# Protein content of mouse C2C12 myotubes after 12 hours of vehicle treatment [1-348 of 2442]

C2C12 mouse myoblasts were grown to near confluence and switched to low-serum medium for 7 days, during which they fuse into multinucleated myotubes. The myotubes were then given fresh medium containing the DMSO vehicle, with 4% heavy water added so that newly made proteins take up deuterium, and were harvested 12 hours later. This is the untreated arm of a study of the anti-inflammatory compounds palmitoylethanolamide and ibuprofen. Peptides were matched against rat protein sequences, so some mouse proteins may be identified through their rat counterparts.

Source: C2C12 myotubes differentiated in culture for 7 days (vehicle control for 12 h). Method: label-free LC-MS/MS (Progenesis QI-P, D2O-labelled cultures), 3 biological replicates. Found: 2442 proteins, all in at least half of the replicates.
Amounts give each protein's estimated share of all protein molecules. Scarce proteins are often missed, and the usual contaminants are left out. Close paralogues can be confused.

| gene | accession | name | share (%) |
| --- | --- | --- | --- |
| Actb | P60710 | Actin, cytoplasmic 1 | 4.1 |
| Acta1 | P68134 | Actin, alpha skeletal muscle | 2.2 |
| Gapdh/Gapdhs | P16858 | Glyceraldehyde-3-phosphate dehydrogenase | 2.1 |
| Lgals1 | P16045 | Galectin-1 | 1.9 |
| Ppia | P17742 | Peptidyl-prolyl cis-trans isomerase A | 1.5 |
| Eef1a1/Eef1a2 | P10126 | Elongation factor 1-alpha 1 | 1.5 |
| S100a4 | P07091 | Protein S100-A4 | 1.4 |
| Rps27a/Uba52/Ubb/… | P62983 | Ubiquitin-ribosomal protein eS31 fusion protein | 1.3 |
| Acta2/Actg2 | P62737 | Actin, aortic smooth muscle | 1.2 |
| Mylpf | MLRS_MOUSE | Myosin regulatory light chain 2, skeletal muscle isoform | 1.2 |
| Tuba4a | P68368 | Tubulin alpha-4A chain | 1.1 |
| Myl1 | P05977 | Myosin light chain 1/3, skeletal muscle isoform | 1 |
| Hspa8 | P63017 | Heat shock cognate 71 kDa protein | 0.82 |
| Pkm/Pklr | P52480 | Pyruvate kinase PKM | 0.73 |
| Eno1 | P17182 | Alpha-enolase | 0.69 |
| S100a6 | P14069 | Protein S100-A6 | 0.68 |
| Anxa2 | P07356 | Annexin A2 | 0.67 |
| Myh3 | P13541 | Myosin-3 | 0.66 |
| Nme2 | Q01768 | Nucleoside diphosphate kinase B | 0.61 |
| Mdh2 | P08249 | Malate dehydrogenase, mitochondrial | 0.57 |
| Tpi1 | P17751 | Triosephosphate isomerase | 0.55 |
| Hsp90ab1 | P11499 | Heat shock protein HSP 90-beta | 0.54 |
| Tpm2 | P58774 | Tropomyosin beta chain | 0.52 |
| Bin1/Amph/Bin2 | O08539 | Myc box-dependent-interacting protein 1 | 0.51 |
| Aldoa/Aldob | P05064 | Fructose-bisphosphate aldolase A | 0.5 |
| Hspb1 | P14602 | Heat shock protein beta-1 | 0.48 |
| Arhgdia | Q99PT1 | Rho GDP-dissociation inhibitor 1 | 0.48 |
| Atp5f1b | P56480 | ATP synthase F(1) complex catalytic subunit beta, mitochondrial | 0.47 |
| Eno3 | P21550 | Beta-enolase | 0.45 |
| Ldha/Ldhc | P06151 | L-lactate dehydrogenase A chain | 0.45 |
| Atp5f1a | Q03265 | ATP synthase F(1) complex subunit alpha, mitochondrial | 0.45 |
| Cryab | P23927 | Alpha-crystallin B chain | 0.42 |
| Lamp1 | P11438 | Lysosome-associated membrane glycoprotein 1 | 0.41 |
| Psap | Q61207 | Prosaposin | 0.4 |
| Ywhaz | P63101 | 14-3-3 protein zeta/delta | 0.4 |
| Rplp2 | P99027 | Large ribosomal subunit protein P2 | 0.4 |
| Ywhae | P62259 | 14-3-3 protein epsilon | 0.39 |
| Slc25a3 | MPCP_MOUSE | Phosphate carrier protein, mitochondrial | 0.39 |
| Calr | P14211 | Calreticulin | 0.37 |
| Npc2 | Q9Z0J0 | NPC intracellular cholesterol transporter 2 | 0.36 |
| Lmna | P48678 | Prelamin-A/C | 0.36 |
| Txn | P10639 | Thioredoxin | 0.36 |
| Eef2 | P58252 | Elongation factor 2 | 0.36 |
| Cfl1 | P18760 | Cofilin-1 | 0.35 |
| Tubb5 | P99024 | Tubulin beta-5 chain | 0.35 |
| Prdx1 | P35700 | Peroxiredoxin-1 | 0.34 |
| Pfn1 | P62962 | Profilin-1 | 0.33 |
| Sod1 | P08228 | Superoxide dismutase [Cu-Zn] | 0.33 |
| Tubb2b | Q9CWF2 | Tubulin beta-2B chain | 0.33 |
| Tuba1c/Tuba8 | P68373 | Tubulin alpha-1C chain | 0.32 |
| Cd63 | P41731 | CD63 antigen | 0.32 |
| Cyb5r3 | Q9DCN2 | NADH-cytochrome b5 reductase 3 | 0.3 |
| H4c1 | P62806 | Histone H4 | 0.3 |
| Myl4 | P09541 | Myosin light chain 4 | 0.29 |
| S100a10 | P08207 | Protein S100-A10 | 0.29 |
| Hspe1 | Q64433 | 10 kDa heat shock protein, mitochondrial | 0.29 |
| Rtn4 | Q99P72 | Reticulon-4 | 0.28 |
| Flnc | Q8VHX6 | Filamin-C | 0.28 |
| Pgk1/Pgk2 | P09411 | Phosphoglycerate kinase 1 | 0.27 |
| Tubb6/Tubb1 | Q922F4 | Tubulin beta-6 chain | 0.27 |
| Msn | P26041 | Moesin | 0.27 |
| Vim/Prph/Krt7/… | P20152 | Vimentin | 0.27 |
| Dbi | P31786 | Acyl-CoA-binding protein | 0.27 |
| H2bc4/H2bc3/H2bc7/… | Q6ZWY9 | Histone H2B type 1-C/E/G | 0.26 |
| Tpm1 | P58771 | Tropomyosin alpha-1 chain | 0.26 |
| Vdac1 | Q60932 | Non-selective voltage-gated ion channel VDAC1 | 0.26 |
| Vcp/Katnal2 | Q01853 | Transitional endoplasmic reticulum ATPase | 0.25 |
| Hspa5 | P20029 | Endoplasmic reticulum chaperone BiP | 0.24 |
| Ckm | P07310 | Creatine kinase M-type | 0.24 |
| Myl6b | Q8CI43 | Myosin light chain 6B | 0.24 |
| Anxa6 | P14824 | Annexin A6 | 0.23 |
| Pebp1/Pbp2 | P70296 | Phosphatidylethanolamine-binding protein 1 | 0.23 |
| Des | P31001 | Desmin | 0.23 |
| Akr1b1/Akr1c13 | P45376 | Aldo-keto reductase family 1 member B1 | 0.23 |
| Pgam1 | Q9DBJ1 | Phosphoglycerate mutase 1 | 0.22 |
| Cfl2 | P45591 | Cofilin-2 | 0.22 |
| Nme1 | P15532 | Nucleoside diphosphate kinase A | 0.22 |
| Anxa3 | O35639 | Annexin A3 | 0.22 |
| P4hb | P09103 | Protein disulfide-isomerase | 0.22 |
| Anxa1/Arid1a | P10107 | Annexin A1 | 0.21 |
| Lamp2 | P17047 | Lysosome-associated membrane glycoprotein 2 | 0.21 |
| Pdia3 | P27773 | Protein disulfide-isomerase A3 | 0.21 |
| Calm1/Calml3 | P0DP26 | Calmodulin-1 | 0.21 |
| Serpinb6 | Q60854 | Serpin B6 | 0.21 |
| Mdh1 | P14152 | Malate dehydrogenase, cytoplasmic | 0.21 |
| Rpsa | P14206 | Small ribosomal subunit protein uS2 | 0.2 |
| Lgals3 | P16110 | Galectin-3 | 0.2 |
| Tubb2a | Q7TMM9 | Tubulin beta-2A chain | 0.2 |
| Tagln2/Tagln3 | Q9WVA4 | Transgelin-2 | 0.19 |
| Aco2 | Q99KI0 | Aconitate hydratase, mitochondrial | 0.19 |
| Eif5a/Eif5a2 | P63242 | Eukaryotic translation initiation factor 5A-1 | 0.19 |
| Hnrnpa3 | Q8BG05 | Heterogeneous nuclear ribonucleoprotein A3 | 0.18 |
| Klhl41 | A2AUC9 | Kelch-like protein 41 | 0.18 |
| Hsp90b1 | P08113 | Endoplasmin | 0.18 |
| Cs | Q9CZU6 | Citrate synthase, mitochondrial | 0.18 |
| Ube2n/Ube2t | P61089 | Ubiquitin-conjugating enzyme E2 N | 0.17 |
| Gsn | P13020 | Gelsolin | 0.17 |
| Hspa9 | GRP75_MOUSE | Stress-70 protein, mitochondrial | 0.17 |
| Tubb4b | P68372 | Tubulin beta-4B chain | 0.17 |
| Slc25a4/Slc25a31 | P48962 | ADP/ATP translocase 1 | 0.17 |
| Atp2a1 | Q8R429 | Sarcoplasmic/endoplasmic reticulum calcium ATPase 1 | 0.17 |
| Naca | P70670 | Nascent polypeptide-associated complex subunit alpha, muscle-specific form | 0.17 |
| Ckb | Q04447 | Creatine kinase B-type | 0.17 |
| Mif | P34884 | Macrophage migration inhibitory factor | 0.17 |
| Rack1 | P68040 | Small ribosomal subunit protein RACK1 | 0.16 |
| Tpt1 | P63028 | Translationally-controlled tumor protein | 0.16 |
| H1-4 | P43274 | Histone H1.4 | 0.16 |
| Gpi | P06745 | Glucose-6-phosphate isomerase | 0.16 |
| Myl12b | Q3THE2 | Myosin regulatory light chain 12B | 0.16 |
| H3-5 | P02301 | Histone H3.3C | 0.16 |
| Vcl | Q64727 | Vinculin | 0.16 |
| Prdx5 | P99029 | Peroxiredoxin-5, mitochondrial | 0.16 |
| Hspd1 | P63038 | 60 kDa heat shock protein, mitochondrial | 0.16 |
| Fhl1 | P97447 | Four and a half LIM domains protein 1 | 0.16 |
| H2ac4/H2az2/H2az1 | C0HKE1 | Histone H2A type 1-B | 0.16 |
| Slc25a5 | P51881 | ADP/ATP translocase 2 | 0.15 |
| Srl | Q7TQ48 | Sarcalumenin | 0.15 |
| Basp1 | Q91XV3 | Brain acid soluble protein 1 | 0.15 |
| Arl6ip5 | Q8R5J9 | PRA1 family protein 3 | 0.15 |
| Vdac2 | Q60930 | Non-selective voltage-gated ion channel VDAC2 | 0.15 |
| Anxa5 | P48036 | Annexin A5 | 0.15 |
| Prdx2 | Q61171 | Peroxiredoxin-2 | 0.15 |
| Ak1 | Q9R0Y5 | Adenylate kinase isoenzyme 1 | 0.14 |
| Pcbp1 | P60335 | Poly(rC)-binding protein 1 | 0.14 |
| Hnrnpa2b1 | O88569 | Heterogeneous nuclear ribonucleoproteins A2/B1 | 0.14 |
| Eef1d | P57776 | Elongation factor 1-delta | 0.14 |
| Vat1 | Q62465 | Synaptic vesicle membrane protein VAT-1 homolog | 0.14 |
| Hint1 | P70349 | Adenosine 5'-monophosphoramidase HINT1 | 0.14 |
| Prdx6 | O08709 | Peroxiredoxin-6 | 0.14 |
| Rps3a | P97351 | Small ribosomal subunit protein eS1 | 0.14 |
| Cnn3/Cnn1 | Q9DAW9 | Calponin-3 | 0.14 |
| Vars1 | Q9Z1Q9 | Valine--tRNA ligase | 0.14 |
| Atp5pf | P97450 | ATP synthase peripheral stalk subunit F6, mitochondrial | 0.14 |
| S100a11 | P50543 | Protein S100-A11 | 0.14 |
| Atp2a2 | O55143 | Sarcoplasmic/endoplasmic reticulum calcium ATPase 2 | 0.14 |
| Ywhag | P61982 | 14-3-3 protein gamma | 0.14 |
| Glo1 | Q9CPU0 | Lactoylglutathione lyase | 0.14 |
| Pdlim3 | O70209 | PDZ and LIM domain protein 3 | 0.14 |
| Plec | Q9QXS1 | Plectin | 0.14 |
| Acadl | P51174 | Long-chain specific acyl-CoA dehydrogenase, mitochondrial | 0.13 |
| Fkbp1a | P26883 | Peptidyl-prolyl cis-trans isomerase FKBP1A | 0.13 |
| Rps3 | P62908 | Small ribosomal subunit protein uS3 | 0.13 |
| Myh1 | Q5SX40 | Myosin-1 | 0.13 |
| Tpm4 | Q6IRU2 | Tropomyosin alpha-4 chain | 0.13 |
| Hnrnpk | P61979 | Heterogeneous nuclear ribonucleoprotein K | 0.13 |
| Atp5me | Q06185 | ATP synthase F(0) complex subunit e, mitochondrial | 0.13 |
| Aldh2/Aldh1a2/Aldh1a1/… | P47738 | Aldehyde dehydrogenase, mitochondrial | 0.13 |
| Rpl18 | P35980 | Large ribosomal subunit protein eL18 | 0.13 |
| Canx | P35564 | Calnexin | 0.13 |
| Gstp1/Gstp2 | P19157 | Glutathione S-transferase P 1 | 0.13 |
| Tmem109 | Q3UBX0 | Voltage-gated monoatomic cation channel TMEM109 | 0.13 |
| Nes | Q6P5H2 | Nestin | 0.13 |
| Ran/Rasl2-9 | P62827 | GTP-binding nuclear protein Ran | 0.13 |
| Pttg1ip | Q8R143 | Pituitary tumor-transforming gene 1 protein-interacting protein | 0.12 |
| Rps25 | P62852 | Small ribosomal subunit protein eS25 | 0.12 |
| Calu | O35887 | Calumenin | 0.12 |
| Rps19 | Q9CZX8 | Small ribosomal subunit protein eS19 | 0.12 |
| Ctsb | P10605 | Cathepsin B | 0.12 |
| Hsp90aa1 | P07901 | Heat shock protein HSP 90-alpha | 0.12 |
| Pfkm | P47857 | ATP-dependent 6-phosphofructokinase, muscle type | 0.12 |
| Myl6 | Q60605 | Myosin light polypeptide 6 | 0.12 |
| Ywhab | Q9CQV8 | 14-3-3 protein beta/alpha | 0.12 |
| Phgdh | Q61753 | D-3-phosphoglycerate dehydrogenase | 0.12 |
| Rplp0 | P14869 | Large ribosomal subunit protein uL10 | 0.12 |
| Ppib | P24369 | Peptidyl-prolyl cis-trans isomerase B | 0.12 |
| Rnh1 | Q91VI7 | Ribonuclease inhibitor | 0.12 |
| Serpinb1a/Serpinb1b/Serpinb1c/… | Q9D154 | Leukocyte elastase inhibitor A | 0.12 |
| Glud1 | P26443 | Glutamate dehydrogenase 1, mitochondrial | 0.12 |
| Rac1/Rac2/Rac3/… | P63001 | Ras-related C3 botulinum toxin substrate 1 | 0.12 |
| Crip1 | P63254 | Cysteine-rich protein 1 | 0.11 |
| Eef1b | O70251 | Elongation factor 1-beta | 0.11 |
| Tardbp | Q921F2 | TAR DNA-binding protein 43 | 0.11 |
| Rps20 | P60867 | Small ribosomal subunit protein uS10 | 0.11 |
| St13 | Q99L47 | Hsc70-interacting protein | 0.11 |
| Psma1 | Q9R1P4 | Proteasome subunit alpha type-1 | 0.11 |
| Reep5 | Q60870 | Receptor expression-enhancing protein 5 | 0.11 |
| Tln1 | P26039 | Talin-1 | 0.11 |
| Rps8 | P62242 | Small ribosomal subunit protein eS8 | 0.11 |
| Ywhaq | P68254 | 14-3-3 protein theta | 0.11 |
| Atp5pd | Q9DCX2 | ATP synthase peripheral stalk subunit d, mitochondrial | 0.11 |
| Uba1/Uba1y | Q02053 | Ubiquitin-like modifier-activating enzyme 1 | 0.11 |
| Rpl11 | Q9CXW4 | Large ribosomal subunit protein uL5 | 0.11 |
| Rpl4 | Q9D8E6 | Large ribosomal subunit protein uL4 | 0.11 |
| Crip2 | Q9DCT8 | Cysteine-rich protein 2 | 0.1 |
| Cd82 | P40237 | CD82 antigen | 0.1 |
| Serpinh1 | P19324 | Serpin H1 | 0.1 |
| Map4 | P27546 | Microtubule-associated protein 4 | 0.1 |
| Rab7a | P51150 | Ras-related protein Rab-7a | 0.1 |
| Ndufs1 | Q91VD9 | NADH-ubiquinone oxidoreductase 75 kDa subunit, mitochondrial | 0.1 |
| Got2 | P05202 | Aspartate aminotransferase, mitochondrial | 0.1 |
| Rps21 | Q9CQR2 | Small ribosomal subunit protein eS21 | 0.1 |
| Pdha1 | P35486 | Pyruvate dehydrogenase E1 component subunit alpha, somatic form, mitochondrial | 0.1 |
| Esd | Q9R0P3 | S-formylglutathione hydrolase | 0.099 |
| Trim72 | Q1XH17 | Tripartite motif-containing protein 72 | 0.099 |
| Rps17 | P63276 | Small ribosomal subunit protein eS17 | 0.099 |
| Tnnc2 | P20801 | Troponin C, skeletal muscle | 0.099 |
| Rps16 | P14131 | Small ribosomal subunit protein uS9 | 0.099 |
| Atp5pb | Q9CQQ7 | ATP synthase peripheral stalk subunit b, mitochondrial | 0.098 |
| Rpl12 | P35979 | Large ribosomal subunit protein uL11 | 0.098 |
| Rps2 | P25444 | Small ribosomal subunit protein uS5 | 0.098 |
| Psma5 | Q9Z2U1 | Proteasome subunit alpha type-5 | 0.097 |
| Rps6 | P62754 | Small ribosomal subunit protein eS6 | 0.096 |
| Myh9 | Q8VDD5 | Myosin-9 | 0.096 |
| Rpl5 | P47962 | Large ribosomal subunit protein uL18 | 0.096 |
| Park7 | Q99LX0 | Parkinson disease protein 7 homolog | 0.096 |
| Arf5 | P84084 | ADP-ribosylation factor 5 | 0.095 |
| Rps12 | P63323 | Small ribosomal subunit protein eS12 | 0.095 |
| Cltc | Q68FD5 | Clathrin heavy chain 1 | 0.095 |
| Pdhb | Q9D051 | Pyruvate dehydrogenase E1 component subunit beta, mitochondrial | 0.094 |
| Actn1 | Q7TPR4 | Alpha-actinin-1 | 0.093 |
| Atp5f1c | Q91VR2 | ATP synthase F(1) complex subunit gamma, mitochondrial | 0.093 |
| Phb | PHB_MOUSE | Prohibitin | 0.093 |
| Rpl8 | P62918 | Large ribosomal subunit protein uL2 | 0.092 |
| Flna | Q8BTM8 | Filamin-A | 0.092 |
| Pgam2 | O70250 | Phosphoglycerate mutase 2 | 0.092 |
| Rpl13 | P47963 | Large ribosomal subunit protein eL13 | 0.092 |
| Arf2 | Q8BSL7 | ADP-ribosylation factor 2 | 0.092 |
| Cox5b | P19536 | Cytochrome c oxidase subunit 5B, mitochondrial | 0.091 |
| Atp5po | Q9DB20 | ATP synthase peripheral stalk subunit OSCP, mitochondrial | 0.091 |
| Rps28 | P62858 | Small ribosomal subunit protein eS28 | 0.091 |
| Eif4a1 | P60843 | Eukaryotic initiation factor 4A-I | 0.091 |
| Cox5a | P12787 | Cytochrome c oxidase subunit 5A, mitochondrial | 0.089 |
| Rpl30 | P62889 | Large ribosomal subunit protein eL30 | 0.089 |
| Uqcrc1 | Q9CZ13 | Cytochrome b-c1 complex subunit 1, mitochondrial | 0.089 |
| Dld | O08749 | Dihydrolipoyl dehydrogenase, mitochondrial | 0.089 |
| Ube2v1 | Q9CZY3 | Ubiquitin-conjugating enzyme E2 variant 1 | 0.088 |
| Cavin1 | O54724 | Caveolae-associated protein 1 | 0.088 |
| Rpl6 | P47911 | Large ribosomal subunit protein eL6 | 0.087 |
| Pacsin2 | Q9WVE8 | Protein kinase C and casein kinase substrate in neurons protein 2 | 0.086 |
| Cap1 | P40124 | Adenylyl cyclase-associated protein 1 | 0.086 |
| Dclk1/Dcx | Q9JLM8 | Serine/threonine-protein kinase DCLK1 | 0.085 |
| Sumo2/Sumo3 | P61957 | Small ubiquitin-related modifier 2 | 0.085 |
| Casq2 | O09161 | Calsequestrin-2 | 0.085 |
| Rps18 | P62270 | Small ribosomal subunit protein uS13 | 0.085 |
| Ncam1 | P13595 | Neural cell adhesion molecule 1 | 0.084 |
| Cct3 | P80318 | T-complex protein 1 subunit gamma | 0.084 |
| Rpl7a | P12970 | Large ribosomal subunit protein eL8 | 0.083 |
| Mybph | P70402 | Myosin-binding protein H | 0.083 |
| Rps14 | P62264 | Small ribosomal subunit protein uS11 | 0.083 |
| Etfa | Q99LC5 | Electron transfer flavoprotein subunit alpha, mitochondrial | 0.082 |
| Tuba1a/Tuba3a | P68369 | Tubulin alpha-1A chain | 0.082 |
| Vdac3 | Q60931 | Non-selective voltage-gated ion channel VDAC3 | 0.082 |
| Set | Q9EQU5 | Protein SET | 0.081 |
| Ptms | Q9D0J8 | Parathymosin | 0.08 |
| Dpysl3/Crmp1 | Q62188 | Dihydropyrimidinase-related protein 3 | 0.08 |
| Tcp1 | P11983 | T-complex protein 1 subunit alpha | 0.08 |
| Atp5mf | P56135 | ATP synthase F(0) complex subunit f, mitochondrial | 0.08 |
| Stip1 | Q60864 | Stress-induced-phosphoprotein 1 | 0.08 |
| Clic1 | Q9Z1Q5 | Chloride intracellular channel protein 1 | 0.079 |
| Tpm3 | P21107 | Tropomyosin alpha-3 chain | 0.079 |
| Tnnt3 | Q9QZ47 | Troponin T, fast skeletal muscle | 0.079 |
| Cox4i1 | P19783 | Cytochrome c oxidase subunit 4 isoform 1, mitochondrial | 0.079 |
| Tppp3 | Q9CRB6 | Tubulin polymerization-promoting protein family member 3 | 0.079 |
| Rbbp4 | Q60972 | Histone-binding protein RBBP4 | 0.079 |
| Fdps | Q920E5 | Farnesyl pyrophosphate synthase | 0.079 |
| Adipoq | Q60994 | Adiponectin | 0.078 |
| Pls3/Lcp1 | Q99K51 | Plastin-3 | 0.078 |
| Cct8 | P42932 | T-complex protein 1 subunit theta | 0.078 |
| Mb | P04247 | Myoglobin | 0.077 |
| Cct5 | P80316 | T-complex protein 1 subunit epsilon | 0.077 |
| Pgd | Q9DCD0 | 6-phosphogluconate dehydrogenase, decarboxylating | 0.077 |
| Rpl23 | P62830 | Large ribosomal subunit protein uL14 | 0.077 |
| Actn4 | P57780 | Alpha-actinin-4 | 0.076 |
| Rpl22 | P67984 | Large ribosomal subunit protein eL22 | 0.076 |
| Rpl31 | P62900 | Large ribosomal subunit protein eL31 | 0.076 |
| Rps5 | P97461 | Small ribosomal subunit protein uS7 | 0.075 |
| Rpl15 | Q9CZM2 | Large ribosomal subunit protein eL15 | 0.074 |
| Rpl24 | Q8BP67 | Large ribosomal subunit protein eL24 | 0.074 |
| Fasn | P19096 | Fatty acid synthase | 0.074 |
| Tmed10 | Q9D1D4 | Transmembrane emp24 domain-containing protein 10 | 0.074 |
| Got1 | P05201 | Aspartate aminotransferase, cytoplasmic | 0.074 |
| Septin11/Septin6 | Q8C1B7 | Septin-11 | 0.074 |
| Pdia6 | Q922R8 | Protein disulfide-isomerase A6 | 0.073 |
| H1-5 | P43276 | Histone H1.5 | 0.073 |
| Gars1 | Q9CZD3 | Glycine--tRNA ligase | 0.073 |
| Capn2 | O08529 | Calpain-2 catalytic subunit | 0.073 |
| Uqcrc2 | Q9DB77 | Cytochrome b-c1 complex subunit 2, mitochondrial | 0.072 |
| Anxa4 | P97429 | Annexin A4 | 0.072 |
| Sod2 | P09671 | Superoxide dismutase [Mn], mitochondrial | 0.072 |
| Rpl10a | P53026 | Large ribosomal subunit protein uL1 | 0.072 |
| Thbs1/Thbs2/Thbs3 | P35441 | Thrombospondin-1 | 0.071 |
| Nars1 | Q8BP47 | Asparagine--tRNA ligase, cytoplasmic | 0.07 |
| Phb2 | O35129 | Prohibitin-2 | 0.069 |
| Ehd4 | Q9EQP2 | EH domain-containing protein 4 | 0.069 |
| Gdi2 | Q61598 | Rab GDP dissociation inhibitor beta | 0.068 |
| Hadha | Q8BMS1 | Trifunctional enzyme subunit alpha, mitochondrial | 0.068 |
| Maoa | Q64133 | Amine oxidase [flavin-containing] A | 0.068 |
| Wdr1 | O88342 | WD repeat-containing protein 1 | 0.067 |
| Myh4 | Q5SX39 | Myosin-4 | 0.067 |
| Eef1g | Q9D8N0 | Elongation factor 1-gamma | 0.067 |
| Rpl14 | Q9CR57 | Large ribosomal subunit protein eL14 | 0.067 |
| Dpysl2 | O08553 | Dihydropyrimidinase-related protein 2 | 0.067 |
| Hmgb1 | P63158 | High mobility group protein B1 | 0.066 |
| Wfs1 | P56695 | Wolframin | 0.066 |
| Rpl32/Rpl32-ps | P62911 | Large ribosomal subunit protein eL32 | 0.066 |
| Cct2 | P80314 | T-complex protein 1 subunit beta | 0.066 |
| Rpl28 | P41105 | Large ribosomal subunit protein eL28 | 0.065 |
| Acaa2 | Q8BWT1 | 3-ketoacyl-CoA thiolase, mitochondrial | 0.065 |
| Pcbp2/Pcbp3 | Q61990 | Poly(rC)-binding protein 2 | 0.064 |
| Myh8 | P13542 | Myosin-8 | 0.064 |
| Prdx3 | P20108 | Thioredoxin-dependent peroxide reductase, mitochondrial | 0.064 |
| Taldo1 | Q93092 | Transaldolase | 0.064 |
| Suclg1 | Q9WUM5 | Succinate--CoA ligase [ADP/GDP-forming] subunit alpha, mitochondrial | 0.063 |
| Tubal3 | Q3UX10 | Tubulin alpha chain-like 3 | 0.063 |
| Psmc1 | P62192 | 26S proteasome regulatory subunit 4 | 0.062 |
| Cct4 | P80315 | T-complex protein 1 subunit delta | 0.062 |
| Srsf5 | O35326 | Serine/arginine-rich splicing factor 5 | 0.062 |
| Hnrnpab | Q99020 | Heterogeneous nuclear ribonucleoprotein A/B | 0.062 |
| Mtco2 | P00405 | Cytochrome c oxidase subunit 2 | 0.062 |
| Gnb2/Gnb4 | P62880 | Guanine nucleotide-binding protein G(I)/G(S)/G(T) subunit beta-2 | 0.062 |
| Ybx3/Ybx2 | Q9JKB3 | Y-box-binding protein 3 | 0.062 |
| Psma7/Psma8 | Q9Z2U0 | Proteasome subunit alpha type-7 | 0.062 |
| Idh1 | O88844 | Isocitrate dehydrogenase [NADP] cytoplasmic | 0.061 |
| Ptges3 | Q9R0Q7 | Prostaglandin E synthase 3 | 0.061 |
| Ncl | P09405 | Nucleolin | 0.06 |
| Cyb5b | Q9CQX2 | Cytochrome b5 type B | 0.06 |
| Hnrnpd | Q60668 | Heterogeneous nuclear ribonucleoprotein D0 | 0.06 |
| Rpl19 | P84099 | Large ribosomal subunit protein eL19 | 0.06 |
| Tagln | P37804 | Transgelin | 0.06 |
| Eif4a2 | P10630 | Eukaryotic initiation factor 4A-II | 0.06 |
| Tnni1 | Q9WUZ5 | Troponin I, slow skeletal muscle | 0.059 |
| Sucla2 | Q9Z2I9 | Succinate--CoA ligase [ADP-forming] subunit beta, mitochondrial | 0.059 |
| Pgm1 | Q9D0F9 | Phosphoglucomutase-1 | 0.059 |
| Rad23b | P54728 | UV excision repair protein RAD23 homolog B | 0.059 |
| Rps9 | Q6ZWN5 | Small ribosomal subunit protein uS4 | 0.059 |
| Pgls | Q9CQ60 | 6-phosphogluconolactonase | 0.059 |
| Rps4x | P62702 | Small ribosomal subunit protein eS4 | 0.059 |
| Idh3a | Q9D6R2 | Isocitrate dehydrogenase [NAD] subunit alpha, mitochondrial | 0.059 |
| Ppp2r1a/Ppp2r1b | Q76MZ3 | Serine/threonine-protein phosphatase 2A 65 kDa regulatory subunit A alpha isoform | 0.058 |
| Psat1 | Q99K85 | Phosphoserine aminotransferase | 0.058 |
| Rpl9 | P51410 | Large ribosomal subunit protein uL6 | 0.058 |
| Actr2 | P61161 | Actin-related protein 2 | 0.057 |
| Uqcrh | P99028 | Cytochrome b-c1 complex subunit 6, mitochondrial | 0.057 |
| Dusp3 | Q9D7X3 | Dual specificity protein phosphatase 3 | 0.057 |
| Itga7 | Q61738 | Integrin alpha-7 | 0.057 |
| Bcap31 | Q61335 | B-cell receptor-associated protein 31 | 0.057 |
| Dlst | Q9D2G2 | Dihydrolipoyllysine-residue succinyltransferase component of 2-oxoglutarate dehydrogenase complex, mitochondrial | 0.057 |
| Vapa | Q9WV55 | Vesicle-associated membrane protein-associated protein A | 0.057 |
| Anxa7 | Q07076 | Annexin A7 | 0.057 |
| Dstn | Q9R0P5 | Destrin | 0.057 |
| Clic4 | Q9QYB1 | Chloride intracellular channel protein 4 | 0.057 |
| Prep | Q9QUR6 | Prolyl endopeptidase | 0.056 |
| Actr3/Actr3b | Q99JY9 | Actin-related protein 3 | 0.056 |
| Psma6 | Q9QUM9 | Proteasome subunit alpha type-6 | 0.056 |
| Psmc3 | O88685 | 26S proteasome regulatory subunit 6A | 0.056 |
| Rps13 | P62301 | Small ribosomal subunit protein uS15 | 0.056 |
| Pa2g4 | P50580 | Proliferation-associated protein 2G4 | 0.056 |
| Capg | P24452 | Macrophage-capping protein | 0.056 |

Cytoplasmic actin tops the list, followed by skeletal alpha-actin; skeletal myosin light chains and the embryonic myosin heavy chain Myh3, which is typical of immature cultured myotubes, also rank high. Glycolytic enzymes such as GAPDH, pyruvate kinase, enolases, aldolase and lactate dehydrogenase rank highly. Galectin-1, S100-A4 and smooth-muscle actin are also prominent, some above the skeletal myosin light chains, consistent with the mixture of myotubes and unfused, fibroblast-like cells found in these cultures. Values are each protein's share of the total measured protein, not absolute amounts. The three replicates are separate culture plates of the one cell line.